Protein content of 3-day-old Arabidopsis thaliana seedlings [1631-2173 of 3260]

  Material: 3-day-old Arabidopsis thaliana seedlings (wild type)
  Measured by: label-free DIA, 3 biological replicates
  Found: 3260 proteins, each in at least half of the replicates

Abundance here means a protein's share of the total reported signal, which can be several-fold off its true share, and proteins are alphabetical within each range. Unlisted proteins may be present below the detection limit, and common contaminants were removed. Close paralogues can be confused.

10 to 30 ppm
4-coumarate--CoA ligase-like 7 (4CLL7); Acetate/butyrate--CoA ligase AAE7, peroxisomal (AAE7); Indole-3-acetaldehyde oxidase (AAO1); Protein ACTIVITY OF BC1 COMPLEX KINASE 8, chloroplastic (ABC1K8); ABC transporter C family member 1 (ABCC1); ABC transporter C family member 2 (ABCC2); ABC transporter C family member 8 (ABCC8); ABC transporter G family member 11 (ABCG11); Protein ABCI7, chloroplastic (ABCI7); Iron-sulfur cluster assembly SufBD family protein ABCI8, chloroplastic (ABCI8); Nuclear cap-binding protein subunit 1 (ABH1); Acyl-CoA-binding domain-containing protein 4 (ACBP4); Acetyl-CoA acetyltransferase 1 (ACCT1); Mitochondrial adenine nucleotide transporter ADNT1 (ADNT1); Arogenate dehydratase/prephenate dehydratase 2, chloroplastic (ADT2); Protein argonaute 4 (AGO4); Non-classical arabinogalactan protein 31 (AGP31); Aldo-keto reductase family 4 member C8 (AKR4C8); Alanine aminotransferase 2, mitochondrial (ALAAT2); THO complex subunit 4A (ALY1); Amidase 1 (AMI1); AMP deaminase (AMPD); AP-1 complex subunit mu-2 (AP1M2); GDSL esterase/lipase APG (APG); Peptide chain release factor APG3, chloroplastic (APG3); Aminopeptidase P2 (APP2); 5'-adenylylsulfate reductase 2, chloroplastic (APR2); ATP sulfurylase 2 (APS2); ADP-ribosylation factor 3 (ARF3); Anthranilate synthase alpha subunit 1, chloroplastic (ASA1).
NAD(P)-binding Rossmann-fold superfamily protein (At1g01800); AT1G05240.1; Uncharacterized oxidoreductase At1g06690, chloroplastic (At1g06690); AT1G07170.1; Tropinone reductase homolog At1g07440 (At1g07440); Emb2004 (At1g10510); Uncharacterized protein At1g12800 (At1g12800); Large ribosomal subunit protein mL46 (At1g14620); At1g16790 (At1g16790); AT1G17100.1; Ketose-bisphosphate aldolase class-II family protein (At1g18270); AT1G20220.1; At1g21440 (At1g21440); Alcohol dehydrogenase-like 1 (At1g22430); AT1G25260.1; AP-4 complex subunit epsilon (At1g31730); Nascent polypeptide-associated complex subunit alpha-like protein 5 (At1g33040); AT1G41830 protein (At1g41830); Serpin-ZX (At1g47710); Desiccation-like protein (At1g47980); Saccharopine dehydrogenase NADP binding domain-containing protein (At1g50450); Nucleolar GTP-binding protein 1 (At1g50920); Coatomer subunit beta'-2 (At1g52360); Large ribosomal subunit protein uL22c (At1g52370); Signal peptidase complex catalytic subunit SEC11 (At1g52600); (thale cress) hypothetical protein (At1g52670); Serine-threonine kinase receptor-associated protein (At1g52730); Dihydrolipoyllysine-residue acetyltransferase component 3 of pyruvate dehydrogenase complex, mitochondrial (At1g54220); Molybdate-anion transporter (At1g64650); Cytochrome P450 (At1g64950).
Glutathione S-transferase 3, mitochondrial (At1g65820); Uncharacterized protein (At1g66080); Uncharacterized protein (At1g69250); Anthranilate phosphoribosyltransferase (At1g70570); Uncharacterized protein At1g71500 (At1g71500); Sugar transporter ERD6-like 6 (At1g75220); Isoflavone reductase homolog P3 (At1g75280); NADH dehydrogenase [ubiquinone] 1 beta subcomplex subunit 2 (At1g76200); Ubiquitin-fold modifier 1 (At1g77710); EP1-like glycoprotein 1 (At1g78820); Expressed protein (At2g03510); Methylthioribose-1-phosphate isomerase (At2g05830); DM2 domain-containing protein (At2g14880); Damage-control phosphatase At2g17340 (At2g17340); Elongation factor 1-delta 2 (At2g18110); Putative flavonol 3-O-glucosyltransferase (At2g18560); Clathrin light chain 1 (At2g20760); Translocon-associated protein subunit alpha (At2g21160); Probable glucose-1-phosphate adenylyltransferase large subunit, chloroplastic (At2g21590); At2g21820 (At2g21820); 5'-deoxynucleotidase (At2g23820); Alpha/beta-Hydrolases superfamily protein (At2g24280); Putative clathrin assembly protein At2g25430 (At2g25430); K Homology domain-containing protein (At2g25970); AT2G26740.1; Probable protein phosphatase 2C 26 (At2g30170); AT2G30200.1; peptidylprolyl isomerase (At2g30695); Haloacid dehalogenase-like hydrolase domain-containing protein At2g33255 (At2g33255); Pollen Ole e 1 allergen and extensin family protein (At2g34700).
Thioredoxin O1, mitochondrial (At2g35010); Pyruvate kinase (At2g36580); Uncharacterized protein (At2g37400); Arginine biosynthesis bifunctional protein ArgJ, chloroplastic (At2g37500); Phospholipase A1-IIdelta (At2g42690); Uncharacterized protein At2g42710 (At2g42710); Thylakoid lumenal 15 kDa protein 1, chloroplastic (At2g44920); Ribosomal RNA small subunit methyltransferase G (At2g45990); Probable pre-mRNA-splicing factor ATP-dependent RNA helicase DEAH3 (At2g47250); NPL4-like protein 2 (At2g47970); Universal stress protein A-like protein (At3g01520); AT3g02420/F16B3_5 (At3g02420); Putative 4-hydroxy-4-methyl-2-oxoglutarate aldolase 1 (At3g02770); Probable inactive receptor kinase At3g02880 (At3g02880); AAA+ ATPase domain-containing protein (At3g03060); ER membrane protein complex subunit 2 (At3g04830); Branched-chain-amino-acid aminotransferase-like protein 1 (At3g05190); Signal peptidase complex subunit 3A (At3g05230); soluble epoxide hydrolase (At3g05600); Rubisco methyltransferase family protein (At3g07670); Transmembrane emp24 domain-containing protein p24beta2 (At3g07680); Fes1A (At3g09350); Uncharacterized protein At3g12080 (At3g12080); NADH dehydrogenase [ubiquinone] 1 alpha subcomplex subunit 6 (At3g12260); (thale cress) hypothetical protein (At3g12345); Probable protein phosphatase 2C 39 (At3g15260); Pentatricopeptide repeat-containing protein At3g15590, mitochondrial (At3g15590); Oleosin family protein (At3g18570); BTB/POZ domain protein (At3g19920); AT3G23570.1.
AT3G23700.1; AT3g25550/MWL2_17 (At3g25545); Alpha-mannosidase At3g26720 (At3g26720); AT3g27570/MMJ24_12 (At3g27570); AT3G47800.1; AT3G50590.1; DnaJ (DUF3353) (At3g51140); Late embryogenesis abundant protein At3g53040 (At3g53040); Nodulin / glutamate-ammonia ligase-like protein (At3g53180); Cystathionine beta-lyase, chloroplastic (At3g57050); (thale cress) hypothetical protein (At3g58660); Importin beta-like SAD2 homolog (At3g59020); Rhodanese/Cell cycle control phosphatase superfamily protein (At3g59780); Palmitoyl-protein thioesterase 1 (At3g60340); AT3G61540.1; Metal ion-binding protein (At3g62010); At4g05400 (At4g05400); Uncharacterized protein (At4g13180); 3-hydroxyisobutyryl-CoA hydrolase-like protein 3, mitochondrial (At4g13360); AT4G17100.1; Adenylosuccinate lyase (At4g18440); non-specific serine/threonine protein kinase (At4g23050); Endoglucanase 20 (At4g23560); HnRNP-like protein (At4g26650); Aspartate--tRNA ligase 1, cytoplasmic (At4g26870); (thale cress) hypothetical protein (At4g27450); Probable 3-hydroxyisobutyrate dehydrogenase-like 1, mitochondrial (At4g29120); Alkaline-phosphatase-like family protein (At4g29680); Uncharacterized protein (At4g29700); Probable small nuclear ribonucleoprotein F (At4g30220).
AT4G30720.1; Uncharacterized protein At4g31340 (At4g31340); Costars family protein At4g33640 (At4g33640); Pantothenate kinase (At4g35360); CDK5RAP1-like protein (At4g36390); AT4G38350.1; AT5g01210/F7J8_190 (At5g01210); Tautomerase/MIF superfamily protein (At5g01650); Protein LURP-one-related 15 (At5g01750); Uncharacterized protein At5g02740 (At5g02740); (thale cress) hypothetical protein (At5g04600); (thale cress) hypothetical protein (At5g04830); Calcium load-activated calcium channel (At5g06660); non-specific serine/threonine protein kinase (At5g08160); Translation factor GUF1 homolog, chloroplastic (At5g08650); Elongation factor 1-beta 1 (At5g12110); At5g13560 (At5g13560); Probable methyltransferase PMT9 (At5g14430); AT5g14910/F2G14_30 (At5g14910); Uncharacterized protein At5g15610 (At5g15610); tRNA (guanine(26)-N(2))-dimethyltransferase 1 (At5g15810); phosphoglucomutase (alpha-D-glucose-1,6-bisphosphate-dependent) (At5g17530); (thale cress) hypothetical protein (At5g19140); AT5G19290.1; Rhodanese-like/PpiC domain-containing protein 12, chloroplastic (At5g19370); Uncharacterized protein At5g24710 (At5g24710); Heparanase-like protein 3 (At5g34940); Adenylate kinase 5, chloroplastic (At5g35170); ARM repeat superfamily protein (At5g36230); AT5G40490.1.
Thioredoxin-like protein Clot (At5g42850); Berberine bridge enzyme-like 24 (At5g44380); (thale cress) hypothetical protein (At5g44720); Uncharacterized protein At5g46070 (At5g46070); Uncharacterized protein At5g46420 (At5g46420); Putative MO25-like protein At5g47540 (At5g47540); Uncharacterized protein At5g48480 (At5g48480); HAD-superfamily hydrolase, subfamily IG, 5'-nucleotidase (At5g48960); Rubredoxin-like superfamily protein (At5g51010); Trafficking protein particle complex subunit (At5g54750); Isopentenyl-diphosphate delta-isomerase (At5g55610); glucose-6-phosphate 1-epimerase (At5g57330); AT5G57460 protein (At5g57460); Transmembrane protein (At5g58100); AT5g58110/k21l19_90 (At5g58110); E3 ubiquitin-protein ligase listerin (At5g58410); AT5G60160.1; Cf-5 disease resistance protein-like (At5g61240); Probable quinone oxidoreductase (At5g61510); AT5G62350.1; Uncharacterized protein (At5g64250); Nuclear protein-like (At5g64270); AT5g66420/K1F13_7 (At5g66420); GTPase ERA-like, chloroplastic (At5g66470); Probable protein phosphatase 2C 80 (At5g66720); RuvB-like helicase (At5g67630); NADPH--cytochrome P450 reductase 1 (ATR1); NADPH--cytochrome P450 reductase 2 (ATR2); Embryo-specific protein ATS3A (ATS3A); UDP-D-apiose/UDP-D-xylose synthase 1 (AXS1).
Serine/threonine protein phosphatase 2A regulatory subunit B''beta (B''BETA/B''GAMMA); Branched-chain-amino-acid aminotransferase 5, chloroplastic (BCAT5); Beta-galactosidase 10 (BGAL10); Beta-glucosidase 19 (BGLU19); Brefeldin A-inhibited guanine nucleotide-exchange protein 2 (BIG2); Brefeldin A-inhibited guanine nucleotide-exchange protein 3 (BIG3); Ribosome biogenesis protein BOP1 homolog (BOP1); Vacuolar-sorting protein BRO1 (BRO1); Serine/threonine-protein phosphatase BSL2 (BSL2); Probable beta-D-xylosidase 6 (BXL6); Callose synthase 10 (CALS10); Chlorophyllide a oxygenase, chloroplastic (CAO); CBS domain-containing protein CBSX1, chloroplastic (CBSX1); CBS domain-containing protein CBSX2, chloroplastic (CBSX2); Protein COFACTOR ASSEMBLY OF COMPLEX C SUBUNIT B CCB1, chloroplastic (CCB1); Cinnamoyl-CoA reductase 1 (CCR1); Copper chaperone for superoxide dismutase, chloroplastic/cytosolic (CCS); Cytidine deaminase 1 (CDA1); Cyclin-dependent kinase B2-2 (CDKB2-2/CDKB2-1); Cellulose synthase A catalytic subunit 1 [UDP-forming] (CESA1); NADH dehydrogenase [ubiquinone] 1 beta subcomplex subunit 9 (CIB22); Polyadenylate-binding protein-interacting protein 11 (CID11/CID12); Casein kinase II subunit alpha-1 (CKA1); Casein kinase II subunit alpha-4, chloroplastic (CKA4); Calcium-dependent lipid-binding protein (CLB); Protein CLMP1 (CLMP1); Conserved oligomeric Golgi complex subunit 2 (COG2); Protein CHLORORESPIRATORY REDUCTION 41, chloroplastic (CRR41); Superoxide dismutase [Cu-Zn] 3 (CSD3); Caffeoylshikimate esterase (CSE).
COP9 signalosome complex subunit 1 (CSN1); COP9 signalosome complex subunit 8 (CSN8); Cold shock protein 1 (CSP1); Citrate synthase 2, peroxisomal (CSY2); Amine oxidase [copper-containing] zeta, peroxisomal (CuAOzeta); Cullin-1 (CUL1); Peptidyl-prolyl cis-trans isomerase CYP19-4 (CYP19-4); Peptidyl-prolyl cis-trans isomerase CYP22 (CYP22); Peptidyl-prolyl cis-trans isomerase CYP28, chloroplastic (CYP28); Cytochrome P450 71B2 (CYP71B2); Cytochrome P450 71B28 (CYP71B28); Allene oxide synthase, chloroplastic (CYP74A); Carotene epsilon-monooxygenase, chloroplastic (CYP97C1); Cytochrome P450 98A3 (CYP98A3); Cysteine proteinase inhibitor 6 (CYS6); Bifunctional L-3-cyanoalanine synthase/cysteine synthase D1 (CYSD1); D-amino-acid transaminase, chloroplastic (DAAT); Protease Do-like 7 (DEGP7); Dicarboxylate transporter 2.1, chloroplastic (DIT2-1); DJ-1 protein homolog E (DJ1E); D-lactate dehydrogenase [cytochrome], mitochondrial (DLD); Dynamin-2B (DRP2B); Phosphoglucan phosphatase DSP4, chloroplastic (DSP4); 1-deoxy-D-xylulose-5-phosphate synthase, chloroplastic (DXS); Enoyl-CoA delta isomerase 3 (ECI3); YTH domain-containing protein ECT2 (ECT2); Eukaryotic translation initiation factor 4B2 (EIF4B2); Tyrosine--tRNA ligase, chloroplastic/mitochondrial (EMB2768); Protein EMBRYO DEFECTIVE 514 (EMB514); Alanine--tRNA ligase, chloroplastic/mitochondrial (EMB86).
Early nodulin-like protein 17 (ENODL17); Equilibrative nucleotide transporter 1 (ENT1); Probable methyltransferase PMT21 (ERD3); Naringenin,2-oxoglutarate 3-dioxygenase (F3H); Fatty acid amide hydrolase (FAAH); CAAX prenyl protease 1 homolog (FACE1); Berberine bridge enzyme-like 22 (FAD-OXR); Omega-6 fatty acid desaturase, chloroplastic (FAD6); Fumarylacetoacetase (FAH); Oxaloacetate tautomerase FAHD1, mitochondrial (FAHD1); Fatty-acid-binding protein 3, chloroplastic (FAP3); Fructose-bisphosphate aldolase 5, cytosolic (FBA5); Receptor-like protein kinase FERONIA (FER); Peptidyl-prolyl cis-trans isomerase FKBP16-4, chloroplastic (FKBP16-4); Folylpolyglutamate synthase (FPGS1); Superoxide dismutase [Fe] 2, chloroplastic (FSD2); ATP-dependent zinc metalloprotease FTSH 12, chloroplastic (FTSH12); Probable inactive ATP-dependent zinc metalloprotease FTSHI 4, chloroplastic (FTSHI4); Probable inactive ATP-dependent zinc metalloprotease FTSHI 5, chloroplastic (FTSHI5); Cell division protein FtsZ homolog 1, chloroplastic (FTSZ1); Cell division protein FtsZ homolog 2-1, chloroplastic (FTSZ2-1); Phytochrome-associated serine/threonine-protein phosphatase 1 (FYPP1); Probable transmembrane GTPase FZO-like, chloroplastic (FZL); Glucose-6-phosphate 1-dehydrogenase 1, chloroplastic (G6PD1); Glucose-6-phosphate 1-dehydrogenase 6, cytoplasmic (G6PD6); UDP-glucuronate 4-epimerase 6 (GAE6); Glutamyl-tRNA(Gln) amidotransferase subunit A, chloroplastic/mitochondrial (GATA); Golgin candidate 6 (GC6); Germination-specific cysteine protease 1 (GCP1); Glycerophosphodiester phosphodiesterase GDPD5 (GDPD5).
ATPase GET3B (GET3B); Gamma-glutamyl peptidase 1 (GGP1); UDP-N-acetylglucosamine diphosphorylase 1 (GLCNAC1PUT1); Glutamine synthetase cytosolic isozyme 1-2 (GLN1-2); Hydroxyacylglutathione hydrolase cytoplasmic (GLX2-2); Probable glycerol-3-phosphate acyltransferase 8 (GPAT8); Probable glutathione peroxidase 2 (GPX2); 14-3-3-like protein GF14 upsilon (GRF5); DnaJ homolog subfamily C GRV2 (GRV2); Glutaredoxin-C1 (GRXC1); Monothiol glutaredoxin-S17 (GRXS17); DNA gyrase subunit A, chloroplastic/mitochondrial (GYRA); Elongator complex protein 3 (HAG3); Beta-hexosaminidase 3 (HEXO3); Adenylylsulfatase HINT1 (HINT1); Homoserine kinase (HSK); Heat shock 70 kDa protein 17 (HSP70-17); Heat shock 70 kDa protein 5 (HSP70-5); Probable acyl-CoA dehydrogenase IBR3 (IBR3); Translation initiation factor IF3-4, chloroplastic (IF3-4); Phosphatase IMPL1, chloroplastic (IMPL1); 4-diphosphocytidyl-2-C-methyl-D-erythritol kinase, chloroplastic (ISPE); Aromatic aminotransferase ISS1 (ISS1); Inositol-tetrakisphosphate 1-kinase 1 (ITPK1); Jacalin-related lectin 35 (JAL35); 3-ketoacyl-CoA synthase 19 (KCS19); 2-dehydro-3-deoxyphosphooctonate aldolase 1 (KDSA1); 3-deoxy-manno-octulosonate cytidylyltransferase, mitochondrial (KDSB); SNF1-related protein kinase catalytic subunit alpha KIN10 (KIN10); Kunitz trypsin inhibitor 5 (KTI5).
La protein 1 (LA1); Long chain acyl-CoA synthetase 8 (LACS8); L-galactose dehydrogenase (LGALDH); Lipoxygenase 2, chloroplastic (LOX2); Protein LOW PSII ACCUMULATION 1, chloroplastic (LPA1); Protein LPA3 (LPA3); [Fructose-bisphosphate aldolase]-lysine N-methyltransferase, chloroplastic (LSMT-L); Protein mago nashi homolog (MAGO); Methyl-CpG-binding domain-containing protein 10 (MBD10); Protein GET4 (MDC12.19); Elongation factor G-1, mitochondrial (MEFG1); 1,4-dihydroxy-2-naphthoyl-CoA synthase, peroxisomal (MENB); MAR-binding filament-like protein 1 (MFP1); Protein MOTHER of FT and TFL1 (MFT); Mannosyl-oligosaccharide 1,2-alpha-mannosidase MNS3 (MNS3); Molybdopterin synthase catalytic subunit (MOCS2); Adenylyltransferase and sulfurtransferase MOCS3 (MOCS3); Multiple organellar RNA editing factor 9, chloroplastic (MORF9); Pre-mRNA-splicing factor SPF27 homolog (MOS4); Mitochondrial pyruvate carrier 3 (MPC3/MPC2); Mitogen-activated protein kinase 4 (MPK4); Mitogen-activated protein kinase 6 (MPK6); MA3 DOMAIN-CONTAINING TRANSLATION REGULATORY FACTOR 1 (MRF1); Magnesium transporter MRS2-11, chloroplastic (MRS2-11); Peptide methionine sulfoxide reductase A2 (MRSA2); Membrane steroid-binding protein 1 (MSBP1); Histone-binding protein MSI1 (MSI1); WD-40 repeat-containing protein MSI4 (MSI4); Diphosphomevalonate decarboxylase MVD1, peroxisomal (MVD1); Alpha-N-acetylglucosaminidase (NAGLU).
Nucleosome assembly protein 1;1 (NAP1;1); Nicotinate phosphoribosyltransferase 1 (NAPRT1); Nucleobase-ascorbate transporter 6 (NAT6); NADH-ubiquinone oxidoreductase chain 1 (ND1); External alternative NAD(P)H-ubiquinone oxidoreductase B2, mitochondrial (NDB2); NAD(P)H-quinone oxidoreductase subunit I, chloroplastic (ndhI); NAD(P)H-quinone oxidoreductase subunit M, chloroplastic (ndhM); NAD(P)H-quinone oxidoreductase subunit S, chloroplastic (ndhS); Probable nucleolar protein 5-1 (NOP5-1); Protein NRT1/ PTR FAMILY 8.3 (NPF8.3); Nuclear transport factor 2A (NTF2A); Nuclear transport factor 2B (NTF2B); Cysteine synthase, mitochondrial (OASC); Oil body-associated protein 2C (OBAP2C); Outer envelope pore protein 16-2, chloroplastic (OEP162); Outer envelope pore protein 37, chloroplastic (OEP37); Outer envelope protein 64, chloroplastic (OEP64); Threonine dehydratase biosynthetic, chloroplastic (OMR1); Hyperosmolality-gated Ca2+ permeable channel 3.1 (OSCA3.1); Dolichyl-diphosphooligosaccharide--protein glycosyltransferase subunit 1A (OST1A); OVARIAN TUMOR DOMAIN-containing deubiquitinating enzyme 2 (OTU2); Isoleucine--tRNA ligase, chloroplastic/mitochondrial (OVA2); Prolyl 4-hydroxylase 5 (P4H5); Pectin acetylesterase 7 (PAE7); Phenylalanine ammonia-lyase 1 (PAL1); Serine/threonine-protein phosphatase 5 (PAPP5); Anthranilate phosphoribosyltransferase, chloroplastic (PAT1); Patellin-3 (PATL3); PYK10-binding protein 2 (PBP2); Pyruvate decarboxylase 2 (PDC2).
Peptide deformylase 1A, chloroplastic/mitochondrial (PDF1A); Protein disulfide isomerase-like 1-6 (PDIL1-6); Protein disulfide-isomerase like 2-2 (PDIL2-2); Protein disulfide-isomerase 5-2 (PDIL5-2); Probable manganese-transporting ATPase PDR2 (PDR2); Pyridoxal 5'-phosphate synthase-like subunit PDX1.2 (PDX12); Probable pyridoxal 5'-phosphate synthase subunit PDX2 (PDX2); Peroxidase 3 (PER3); Peroxidase 37 (PER37); Universal stress protein PHOS34 (PHOS34); Phototropin-1 (PHOT1); Protein POST-ILLUMINATION CHLOROPHYLL FLUORESCENCE INCREASE, chloroplastic (PIFI); Aquaporin PIP1-3 (PIP1-3); Pyridoxal kinase (PK); Phospholipase D delta (PLDDELTA); Chloroplast processing peptidase (PLSP1); Phenolic glucoside malonyltransferase 1 (PMAT1); Peroxisomal and mitochondrial division factor 2 (PMD2); Pectinesterase/pectinesterase inhibitor 3 (PME3); Probable pectinesterase/pectinesterase inhibitor 51 (PME51); Photosynthetic NDH subunit of subcomplex B 1, chloroplastic (PNSB1); Serine/threonine-protein phosphatase PP2A-4 catalytic subunit (PP2A4); Serine/threonine protein phosphatase 2A 55 kDa regulatory subunit B alpha isoform (PP2AB1); Soluble inorganic pyrophosphatase 1 (PPA1/PPA5); PsbP domain-containing protein 1, chloroplastic (PPD1); PsbP domain-containing protein 5, chloroplastic (PPD5); PsbP-like protein 1, chloroplastic (PPL1); Protoporphyrinogen oxidase 2, chloroplastic/mitochondrial (PPOX2); Probable histone-arginine methyltransferase 1.3 (PRMT13); Pre-mRNA-processing factor 39-1 (PRP39-1).
Ribose-phosphate pyrophosphokinase 1, chloroplastic (PRS1); Photosystem I reaction center subunit VI-2, chloroplastic (PSAH2/PSAH1); Phosphoserine aminotransferase 2, chloroplastic (PSAT2); Photosystem II reaction center PSB28 protein, chloroplastic (PSB28); Phosphoserine phosphatase, chloroplastic (PSP); Protein PLASTID TRANSCRIPTIONALLY ACTIVE 10 (PTAC10); Protein PLASTID TRANSCRIPTIONALLY ACTIVE 14 (PTAC14); Pentatricopeptide repeat-containing protein At1g74850, chloroplastic (PTAC2); Phosphoribosylamine--glycine ligase, chloroplastic (PUR2); Transcription factor Pur-alpha 1 (PURA1); Plant UBX domain-containing protein 10 (PUX10); Vesicle-associated protein 1-1 (PVA11); Abscisic acid receptor PYR1 (PYR1); Ras-related protein RABA2a (RABA2A); Ras-related protein RABA4a (RABA4A); Ras-related protein RABA5b (RABA5B); Ras-related protein RABE1a (RABE1A); Small ribosomal subunit protein RACK1y (RACK1B); Ran-binding protein 1 homolog a (RANBP1A); Glycine-rich RNA-binding protein 5, mitochondrial (RBG5); Polyadenylate-binding protein RBP47A (RBP47A); Polyadenylate-binding protein RBP47B (RBP47B); Polyadenylate-binding protein RBP47C' (RBP47C'); Protein REDUCED CHLOROPLAST COVERAGE 3 (REC3); Protein RETICULATA-RELATED 3, chloroplastic (RER3); E3 ubiquitin-protein ligase RGLG1 (RGLG1); DEAD-box ATP-dependent RNA helicase 38 (RH38); DEAD-box ATP-dependent RNA helicase 5 (RH5); DEAD-box ATP-dependent RNA helicase 50 (RH50); DEAD-box ATP-dependent RNA helicase 53, mitochondrial (RH53).
RGS1-HXK1-interacting protein 1 (RHIP1); Trifunctional UDP-glucose 4,6-dehydratase/UDP-4-keto-6-deoxy-D-glucose 3,5-epimerase/UDP-4-keto-L-rhamnose-reductase RHM3 (RHM3); Protein RISC-INTERACTING CLEARING 3'-5' EXORIBONUCLEASE 1 (RICE1); Probable inactive receptor kinase At1g48480 (RKL1); Ribonuclease III domain-containing protein RNC1, chloroplastic (RNC1); Large ribosomal subunit protein eL18x (RPL18C); Large ribosomal subunit protein uL30z (RPL7A); 26S proteasome regulatory subunit RPN13 (RPN13); 26S proteasome non-ATPase regulatory subunit 7 homolog A (RPN8A); Large ribosomal subunit protein P2w (RPP2D); Small ribosomal subunit protein uS4y (RPS9C); Root phototropism protein 2 (RPT2); Serine/arginine-rich splicing factor RS31 (RS31); Reticulon-like protein B5 (RTNLB5); Phosphoinositide phosphatase SAC7 (SAC7); S-adenosylmethionine carrier 1, chloroplastic/mitochondrial (SAMC1); Selenium-binding protein 3 (SBP3); Serine/arginine-rich splicing factor SC35 (SC35); Serine/arginine-rich SC35-like splicing factor SCL30A (SCL30A); Serine carboxypeptidase-like 20 (SCPL20); Serine carboxypeptidase-like 26 (SCPL26); Serine carboxypeptidase-like 35 (SCPL35); Preprotein translocase subunit SCY1, chloroplastic (SCY1); Succinate dehydrogenase [ubiquinone] iron-sulfur subunit 1, mitochondrial (SDH2-1); Succinate dehydrogenase subunit 5, mitochondrial (SDH5); Short-chain dehydrogenase reductase 4 (SDR4); Protein transport protein SEC13 homolog A (SEC13A); Protein transport protein SEC23 B (SEC23B); Protein transport protein SEC23 F (SEC23F); Protein transport protein SEC24 B (SEC24B).
Probable inactive shikimate kinase like 2, chloroplastic (SKL2); Small nuclear ribonucleoprotein SmD1b (SMD1B); Sorting nexin 1 (SNX1); Protein SUPPRESSOR OF QUENCHING 1, chloroplastic (SOQ1); Cytosolic sulfotransferase 16 (SOT16); Stromal processing peptidase, chloroplastic (SPP); Probable sucrose-phosphatase 2 (SPP2); Serine protease SPPA, chloroplastic (SPPA); Sucrose-phosphate synthase 1 (SPS1); Probable sucrose-phosphate synthase 2 (SPS2); Serine/threonine-protein kinase SRK2D (SRK2D); Serine/threonine-protein kinase SRK2G (SRK2G/SRK2H); Protein STRICTOSIDINE SYNTHASE-LIKE 12 (SSL12); Nucleoid-associated protein At2g24020, chloroplastic (STIC2/At4g30620); S-alkyl-thiohydroximate lyase SUR1 (SUR1); Sucrose synthase 1 (SUS1); Syntaxin-71 (SYP71); Synaptotagmin-5 (SYT5); Transcription initiation factor TFIID subunit 15b (TAF15B); Transcription initiation factor IIB-1 (TFIIB1); Bifunctional dihydrofolate reductase-thymidylate synthase 2 (THY-2); Protein TIC 56, chloroplastic (TIC56); Protein TIC 62, chloroplastic (TIC62); Chloroplastic import inner membrane translocase subunit TIM22-2 (TIM22-2); Mitochondrial import inner membrane translocase subunit TIM50 (TIM50); Thylakoid lumenal 17.4 kDa protein, chloroplastic (TL17); Transmembrane 9 superfamily member 1 (TMN1); Transmembrane 9 superfamily member 11 (TMN11); Mitochondrial import receptor subunit TOM20-3 (TOM20-3); Protein TPLATE (TPLATE).
Triose phosphate/phosphate translocator TPT, chloroplastic (TPT); tRNase Z TRZ2, chloroplastic (TRZ2); Threonine synthase 2, chloroplastic (TS2); Tubulin beta-7 chain (TUBB7); U1 small nuclear ribonucleoprotein A (U1A); Splicing factor U2af large subunit A (U2AF65A); Ureidoglycolate hydrolase (UAH); Oligouridylate-binding protein 1A (UBP1A); Oligouridylate-binding protein 1C (UBP1C); Ubiquitin-conjugating enzyme E2 variant 1D (UEV1D); UDP-glucose 6-dehydrogenase 4 (UGD4); UDP-glycosyltransferase 71B1 (UGT71B1); UDP-glycosyltransferase 73B1 (UGT73B1); UDP-glycosyltransferase 76C5 (UGT76C5); UDP-glycosyltransferase 85A2 (UGT85A2); Flavonol 3-O-glucosyltransferase UGT89B1 (UGT89B1); Uridine kinase-like protein 4 (UKL4); E3 ubiquitin-protein ligase UPL1 (UPL1); UDP-sugar pyrophosphorylase (USP); UDP-glucuronic acid decarboxylase 1 (UXS1); Mitochondrial outer membrane protein porin 4 (VDAC4); V-type proton ATPase subunit c2 (VHA-c2/VHA-c4); V-type proton ATPase subunit d1 (VHA-d1); Serine/threonine-protein kinase VIK (VIK); WD repeat-containing protein VIP3 (VIP3); Membrane-associated protein VIPP1, chloroplastic (VIPP1); Vacuolar protein sorting-associated protein 29 (VPS29); Inositol-phosphate phosphatase (VTC4); Xanthine dehydrogenase 1 (XDH1); Xylulose kinase 2 (XK2).
Probable xyloglucan endotransglucosylase/hydrolase protein 32 (XTH32); Ycf3-interacting protein 1, chloroplastic (Y3IP1); Zeaxanthin epoxidase, chloroplastic (ZEP).